Title: Chrysoeriol

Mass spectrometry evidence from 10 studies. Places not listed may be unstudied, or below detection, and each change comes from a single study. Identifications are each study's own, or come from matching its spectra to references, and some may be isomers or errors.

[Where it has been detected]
cecal contents (Mus musculus) [2 studies]
cecal contents (Mus musculus with Clostridioides difficile) [1 study]
small intestine contents (Mus musculus) [1 study]
cecum (Mus musculus with Escherichia coli) [1 study]
cecum (Mus musculus) [1 study]
stomach contents (Mus musculus) [1 study]
proximal small intestine contents (Mus musculus) [1 study]
mid small intestine contents (Mus musculus) [1 study]
distal small intestine contents (Mus musculus) [1 study]
flag leaf (Oryza sativa) [1 study]
leaf (Oryza sativa) [1 study]
rumen fluid (Ovis aries) [1 study]
fruit (Phoenix dactylifera) [1 study]
feces (microbial community with Homo sapiens) [1 study]

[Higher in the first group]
cecal content of cefoperazone-treated adult C57BL/6 mice | 30 h after C. difficile challenge vs before challenge | 3.9× (n=7)
luminal contents of the cecum of C57BL/6 mice | amoxicillin vs vehicle | 4.4× (n=6)

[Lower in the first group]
stool of people with primary Clostridioides difficile infection | week 4 vs week 1 after diagnosis | 2.7× (n=36)